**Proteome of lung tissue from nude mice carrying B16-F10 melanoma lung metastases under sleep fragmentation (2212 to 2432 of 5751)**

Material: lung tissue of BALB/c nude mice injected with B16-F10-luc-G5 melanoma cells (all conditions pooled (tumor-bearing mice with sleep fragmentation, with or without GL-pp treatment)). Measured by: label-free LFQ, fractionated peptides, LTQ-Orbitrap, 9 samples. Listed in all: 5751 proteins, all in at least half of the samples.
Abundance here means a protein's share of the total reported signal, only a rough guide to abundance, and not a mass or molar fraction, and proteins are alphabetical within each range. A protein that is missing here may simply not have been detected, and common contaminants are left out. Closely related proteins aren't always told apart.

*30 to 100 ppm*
{"gene": "Acbd3", "description": "Golgi resident protein GCP60"}
{"gene": "Acyp1", "description": "Acylphosphatase-1"}
{"gene": "Adam9", "description": "Disintegrin and metalloproteinase domain-containing protein 9"}
{"gene": "Aldoc", "description": "Fructose-bisphosphate aldolase C"}
{"gene": "Alg5", "description": "Dolichyl-phosphate beta-glucosyltransferase"}
{"gene": "Ankrd44", "description": "Serine/threonine-protein phosphatase 6 regulatory ankyrin repeat subunit B"}
{"gene": "Ano6", "description": "Anoctamin-6"}
{"gene": "Apob", "description": "Apolipoprotein B-100"}
{"gene": "Arfgap2", "description": "ADP-ribosylation factor GTPase-activating protein 2"}
{"gene": "Arih1", "description": "E3 ubiquitin-protein ligase ARIH1"}
{"gene": "Arpin", "description": "Arpin"}
{"gene": "Arsa", "description": "Arylsulfatase A"}
{"gene": "Atp5mg", "description": "ATP synthase F(0) complex subunit g, mitochondrial"}
{"gene": "Atp5mk", "description": "ATP synthase F(0) complex subunit k, mitochondrial"}
{"gene": "Atp6v1f", "description": "V-type proton ATPase subunit F"}
{"gene": "Atp7a", "description": "Copper-transporting ATPase 1"}
{"gene": "Bclaf1", "description": "Bcl-2-associated transcription factor 1"}
{"gene": "Bin2", "description": "Bridging integrator 2"}
{"gene": "Bop1", "description": "Ribosome biogenesis protein BOP1"}
{"gene": "Brk1", "description": "Protein BRICK1"}
{"gene": "Ccdc22", "description": "Coiled-coil domain-containing protein 22"}
{"gene": "Cfi", "description": "Complement factor I"}
{"gene": "Cggbp1", "description": "CGG triplet repeat-binding protein 1"}
{"gene": "Chchd6", "description": "MICOS complex subunit Mic25"}
{"gene": "Chmp6", "description": "Charged multivesicular body protein 6"}
{"gene": "Chp1", "description": "Calcineurin B homologous protein 1"}
{"gene": "Clasp1", "description": "CLIP-associating protein 1"}
{"gene": "Cldn5", "description": "Claudin-5"}
{"gene": "Clec16a", "description": "Protein CLEC16A"}
{"gene": "Col4a1", "description": "Collagen alpha-1(IV) chain"}
{"gene": "Col4a2", "description": "Collagen alpha-2(IV) chain"}
{"gene": "Coq9", "description": "Ubiquinone biosynthesis protein COQ9, mitochondrial"}
{"gene": "Csk", "description": "Tyrosine-protein kinase CSK"}
{"gene": "Csnk2b", "description": "Casein kinase II subunit beta"}
{"gene": "Cul2", "description": "Cullin-2"}
{"gene": "Ddx23", "description": "Probable ATP-dependent RNA helicase DDX23"}
{"gene": "Dhrs4", "description": "Dehydrogenase/reductase SDR family member 4"}
{"gene": "Dhx38", "description": "Pre-mRNA-splicing factor ATP-dependent RNA helicase PRP16"}
{"gene": "Dkc1", "description": "H/ACA ribonucleoprotein complex subunit DKC1"}
{"gene": "Dmxl2", "description": "DmX-like protein 2"}
{"gene": "Dnai1", "description": "Dynein axonemal intermediate chain 1"}
{"gene": "Dnajb4", "description": "DnaJ homolog subfamily B member 4"}
{"gene": "Drg1", "description": "Developmentally-regulated GTP-binding protein 1"}
{"gene": "Drg2", "description": "Developmentally-regulated GTP-binding protein 2"}
{"gene": "Edf1", "description": "Endothelial differentiation-related factor 1"}
{"gene": "Efl1", "description": "Elongation factor-like GTPase 1"}
{"gene": "Eif2d", "description": "Eukaryotic translation initiation factor 2D"}
{"gene": "Eif3j1/Eif3j2", "description": "Eukaryotic translation initiation factor 3 subunit J-A"}
{"gene": "Eif5", "description": "Eukaryotic translation initiation factor 5"}
{"gene": "Elmo1", "description": "Engulfment and cell motility protein 1"}
{"gene": "Emc8", "description": "ER membrane protein complex subunit 8"}
{"gene": "Entpd1", "description": "Ectonucleoside triphosphate diphosphohydrolase 1"}
{"gene": "Epn3", "description": "Epsin-3"}
{"gene": "Erap1", "description": "Endoplasmic reticulum aminopeptidase 1"}
{"gene": "Erp29", "description": "Endoplasmic reticulum resident protein 29"}
{"gene": "Evpl", "description": "Envoplakin"}
{"gene": "Exoc3", "description": "Exocyst complex component 3"}
{"gene": "Fcho2", "description": "F-BAR domain only protein 2"}
{"gene": "Fkbp5", "description": "Peptidyl-prolyl cis-trans isomerase FKBP5"}
{"gene": "Fmo5", "description": "Flavin-containing monooxygenase 5"}
{"gene": "Fn3krp", "description": "Ketosamine-3-kinase"}
{"gene": "Gabpa", "description": "GA-binding protein alpha chain"}
{"gene": "Gga1", "description": "ADP-ribosylation factor-binding protein GGA1"}
{"gene": "Gigyf2", "description": "GRB10-interacting GYF protein 2"}
{"gene": "Gimap8", "description": "GTPase IMAP family member 8"}
{"gene": "Gls", "description": "Glutaminase kidney isoform, mitochondrial"}
{"gene": "Gne", "description": "Bifunctional UDP-N-acetylglucosamine 2-epimerase/N-acetylmannosamine kinase"}
{"gene": "Gns", "description": "N-acetylglucosamine-6-sulfatase"}
{"gene": "Gpd1l", "description": "Glycerol-3-phosphate dehydrogenase 1-like protein"}
{"gene": "Grcc10", "description": "Protein C10"}
{"gene": "Gripap1", "description": "GRIP1-associated protein 1"}
{"gene": "Gstm5", "description": "Glutathione S-transferase Mu 5"}
{"gene": "Gtpbp1", "description": "GTP-binding protein 1"}
{"gene": "Gtpbp4", "description": "GTP-binding protein 4"}
{"gene": "Guk1", "description": "Guanylate kinase"}
{"gene": "Gys1", "description": "Glycogen [starch] synthase, muscle"}
{"gene": "H2ax", "description": "Histone H2AX"}
{"gene": "Hmgcl", "description": "Hydroxymethylglutaryl-CoA lyase, mitochondrial"}
{"gene": "Hook3", "description": "Protein Hook homolog 3"}
{"gene": "Icam2", "description": "Intercellular adhesion molecule 2"}
{"gene": "Igfbp2", "description": "Insulin-like growth factor-binding protein 2"}
{"gene": "Ighg2b", "description": "Immunoglobulin heavy constant gamma 2B"}
{"gene": "Igkv12-41", "description": "Immunoglobulin kappa chain variable 12-41"}
{"gene": "Igkv6-13", "description": "Immunoglobulin kappa variable 6-13"}
{"gene": "Insc", "description": "Protein inscuteable homolog"}
{"gene": "Ints3", "description": "Integrator complex subunit 3"}
{"gene": "Itm2b", "description": "Integral membrane protein 2B"}
{"gene": "Itpr1", "description": "Inositol 1,4,5-trisphosphate-gated calcium channel ITPR1"}
{"gene": "Jpt1", "description": "Jupiter microtubule associated homolog 1"}
{"gene": "Lamb2", "description": "Laminin subunit beta-2"}
{"gene": "Lamtor1", "description": "Ragulator complex protein LAMTOR1"}
{"gene": "Lamtor5", "description": "Ragulator complex protein LAMTOR5"}
{"gene": "Larp4", "description": "La-related protein 4"}
{"gene": "Lrch1", "description": "Leucine-rich repeat and calponin homology domain-containing protein 1"}
{"gene": "Luzp1", "description": "Leucine zipper protein 1"}
{"gene": "Lztfl1", "description": "Leucine zipper transcription factor-like protein 1"}
{"gene": "Mad2l1", "description": "Mitotic spindle assembly checkpoint protein MAD2A"}
{"gene": "Map1s", "description": "Microtubule-associated protein 1S"}
{"gene": "Map2k2", "description": "Dual specificity mitogen-activated protein kinase kinase 2"}
{"gene": "Map2k3", "description": "Dual specificity mitogen-activated protein kinase kinase 3"}
{"gene": "Mapk9", "description": "Mitogen-activated protein kinase 9"}
{"gene": "Mapre3", "description": "Microtubule-associated protein RP/EB family member 3"}
{"gene": "Mavs", "description": "Mitochondrial antiviral-signaling protein"}
{"gene": "Mcts1", "description": "Malignant T-cell-amplified sequence 1"}
{"gene": "Mob1b", "description": "MOB kinase activator 1B"}
{"gene": "Mpc1", "description": "Mitochondrial pyruvate carrier 1"}
{"gene": "Msh6", "description": "DNA mismatch repair protein Msh6"}
{"gene": "Msi2", "description": "RNA-binding protein Musashi homolog 2"}
{"gene": "Mtmr2", "description": "Phosphatidylinositol-3,5-bisphosphate 3-phosphatase MTMR2"}
{"gene": "Naa50", "description": "N-alpha-acetyltransferase 50"}
{"gene": "Ncln", "description": "BOS complex subunit NCLN"}
{"gene": "Ndufb11", "description": "NADH dehydrogenase [ubiquinone] 1 beta subcomplex subunit 11, mitochondrial"}
{"gene": "Ndufb7", "description": "NADH dehydrogenase [ubiquinone] 1 beta subcomplex subunit 7"}
{"gene": "Ndufs5", "description": "NADH dehydrogenase [ubiquinone] iron-sulfur protein 5"}
{"gene": "Nfkb1", "description": "Nuclear factor NF-kappa-B p105 subunit"}
{"gene": "Nfkb2", "description": "Nuclear factor NF-kappa-B p100 subunit"}
{"gene": "Nherf1", "description": "Na(+)/H(+) exchange regulatory cofactor NHE-RF1"}
{"gene": "Nisch", "description": "Nischarin"}
{"gene": "Nmi", "description": "N-myc-interactor"}
{"gene": "Nol6", "description": "Nucleolar protein 6"}
{"gene": "Npepl1", "description": "Probable aminopeptidase NPEPL1"}
{"gene": "Nptn", "description": "Neuroplastin"}
{"gene": "Nudcd2", "description": "NudC domain-containing protein 2"}
{"gene": "Nup50", "description": "Nuclear pore complex protein Nup50"}
{"gene": "Os9", "description": "Protein OS-9"}
{"gene": "Oxr1", "description": "Oxidation resistance protein 1"}
{"gene": "P01723", "description": "Ig lambda-1 chain V region"}
{"gene": "Pank4", "description": "4'-phosphopantetheine phosphatase"}
{"gene": "Parp14", "description": "Protein mono-ADP-ribosyltransferase PARP14"}
{"gene": "Pawr", "description": "PRKC apoptosis WT1 regulator protein"}
{"gene": "Pdlim7", "description": "PDZ and LIM domain protein 7"}
{"gene": "Peak1", "description": "Inactive tyrosine-protein kinase PEAK1"}
{"gene": "Pex5", "description": "Peroxisomal targeting signal 1 receptor"}
{"gene": "Pfdn1", "description": "Prefoldin subunit 1"}
{"gene": "Pfdn2", "description": "Prefoldin subunit 2"}
{"gene": "Pgp", "description": "Glycerol-3-phosphate phosphatase"}
{"gene": "Pitpnb", "description": "Phosphatidylinositol transfer protein beta isoform"}
{"gene": "Pklr", "description": "Pyruvate kinase PKLR"}
{"gene": "Plekho2", "description": "Pleckstrin homology domain-containing family O member 2"}
{"gene": "Plod1", "description": "Procollagen-lysine,2-oxoglutarate 5-dioxygenase 1"}
{"gene": "Plod3", "description": "Multifunctional procollagen lysine hydroxylase and glycosyltransferase LH3"}
{"gene": "Pls1", "description": "Plastin-1"}
{"gene": "Pltp", "description": "Phospholipid transfer protein"}
{"gene": "Pnpo", "description": "Pyridoxine-5'-phosphate oxidase"}
{"gene": "Polb", "description": "DNA polymerase beta"}
{"gene": "Ppm1b", "description": "Protein phosphatase 1B"}
{"gene": "Ppp4r2", "description": "Serine/threonine-protein phosphatase 4 regulatory subunit 2"}
{"gene": "Prkaa1", "description": "5'-AMP-activated protein kinase catalytic subunit alpha-1"}
{"gene": "Prkab1", "description": "5'-AMP-activated protein kinase subunit beta-1"}
{"gene": "Prkcd", "description": "Protein kinase C delta type"}
{"gene": "Prodh", "description": "Proline dehydrogenase 1, mitochondrial"}
{"gene": "Prpf3", "description": "U4/U6 small nuclear ribonucleoprotein Prp3"}
{"gene": "Prtn3", "description": "Myeloblastin"}
{"gene": "Psme3", "description": "Proteasome activator complex subunit 3"}
{"gene": "Ptcd3", "description": "Small ribosomal subunit protein mS39"}
{"gene": "Ptgds", "description": "Prostaglandin-H2 D-isomerase"}
{"gene": "Ptprc", "description": "Receptor-type tyrosine-protein phosphatase C"}
{"gene": "Q6PIU9", "description": "Uncharacterized protein FLJ45252 homolog"}
{"gene": "Raver1", "description": "Ribonucleoprotein PTB-binding 1"}
{"gene": "Rbbp9", "description": "Serine hydrolase RBBP9"}
{"gene": "Rbm3", "description": "RNA-binding protein 3"}
{"gene": "Rbm8a", "description": "RNA-binding protein 8A"}
{"gene": "Reps2", "description": "RalBP1-associated Eps domain-containing protein 2"}
{"gene": "Rfc5", "description": "Replication factor C subunit 5"}
{"gene": "Rmdn2", "description": "Regulator of microtubule dynamics protein 2"}
{"gene": "Rnase4", "description": "Ribonuclease 4"}
{"gene": "Rnf40", "description": "E3 ubiquitin-protein ligase BRE1B"}
{"gene": "Rpap3", "description": "RNA polymerase II-associated protein 3"}
{"gene": "Rpia", "description": "Ribose-5-phosphate isomerase"}
{"gene": "Rplp1", "description": "Large ribosomal subunit protein P1"}
{"gene": "Rragc", "description": "Ras-related GTP-binding protein C"}
{"gene": "Sart1", "description": "U4/U6.U5 tri-snRNP-associated protein 1"}
{"gene": "Scrn2", "description": "Secernin-2"}
{"gene": "Sdcbp", "description": "Syntenin-1"}
{"gene": "Sdf2l1", "description": "Stromal cell-derived factor 2-like protein 1"}
{"gene": "Sec14l2", "description": "SEC14-like protein 2"}
{"gene": "Sec24b", "description": "SEC24 homolog B, COPII coat complex component"}
{"gene": "Sel1l", "description": "Protein sel-1 homolog 1"}
{"gene": "Sh3glb2", "description": "Endophilin-B2"}
{"gene": "Smarce1", "description": "SWI/SNF-related matrix-associated actin-dependent regulator of chromatin subfamily E member 1"}
{"gene": "Snap23", "description": "Synaptosomal-associated protein 23"}
{"gene": "Snrpe", "description": "Small nuclear ribonucleoprotein E"}
{"gene": "Sox10", "description": "Transcription factor SOX-10"}
{"gene": "Sra1", "description": "Steroid receptor RNA activator 1"}
{"gene": "Srp68", "description": "Signal recognition particle subunit SRP68"}
{"gene": "Ssu72", "description": "RNA polymerase II subunit A C-terminal domain phosphatase SSU72"}
{"gene": "Stard10", "description": "START domain-containing protein 10"}
{"gene": "Strip1", "description": "Striatin-interacting protein 1"}
{"gene": "Stx4", "description": "Syntaxin-4"}
{"gene": "Stxbp3", "description": "Syntaxin-binding protein 3"}
{"gene": "Tanc1", "description": "Protein TANC1"}
{"gene": "Tbce", "description": "Tubulin-specific chaperone E"}
{"gene": "Tcerg1", "description": "Transcription elongation regulator 1"}
{"gene": "Tdrd3", "description": "Tudor domain-containing protein 3"}
{"gene": "Tfam", "description": "Transcription factor A, mitochondrial"}
{"gene": "Tgoln1/Tgoln2", "description": "Trans-Golgi network integral membrane protein 1"}
{"gene": "Timm44", "description": "Mitochondrial import inner membrane translocase subunit TIM44"}
{"gene": "Tmod3", "description": "Tropomodulin-3"}
{"gene": "Tnpo3", "description": "Transportin-3"}
{"gene": "Trappc11", "description": "Trafficking protein particle complex subunit 11"}
{"gene": "Trip6", "description": "Thyroid receptor-interacting protein 6"}
{"gene": "Trrap", "description": "Transformation/transcription domain-associated protein"}
{"gene": "Tsc22d1/Tsc22d2", "description": "TSC22 domain family protein 1"}
{"gene": "Ttc1", "description": "Tetratricopeptide repeat protein 1"}
{"gene": "Txndc12", "description": "Thioredoxin domain-containing protein 12"}
{"gene": "Ube3a", "description": "Ubiquitin-protein ligase E3A"}
{"gene": "Ubtf", "description": "Nucleolar transcription factor 1"}
{"gene": "Ufc1", "description": "Ubiquitin-fold modifier-conjugating enzyme 1"}
{"gene": "Ufm1", "description": "Ubiquitin-fold modifier 1"}
{"gene": "Utp20", "description": "Small subunit processome component 20 homolog"}
{"gene": "Vac14", "description": "Protein VAC14 homolog"}
{"gene": "Vamp8", "description": "Vesicle-associated membrane protein 8"}
{"gene": "Vasp", "description": "Vasodilator-stimulated phosphoprotein"}
{"gene": "Vps11", "description": "Vacuolar protein sorting-associated protein 11 homolog"}
{"gene": "Vps25", "description": "Vacuolar protein-sorting-associated protein 25"}
{"gene": "Vps35l", "description": "VPS35 endosomal protein-sorting factor-like"}
{"gene": "Wbp11", "description": "WW domain-binding protein 11"}
{"gene": "Wdr89", "description": "WD repeat-containing protein 89"}
{"gene": "Wfdc2", "description": "WAP four-disulfide core domain protein 2"}
{"gene": "Zfc3h1", "description": "Zinc finger, C3H1-type containing"}
{"gene": "Zpr1", "description": "Zinc finger protein ZPR1"}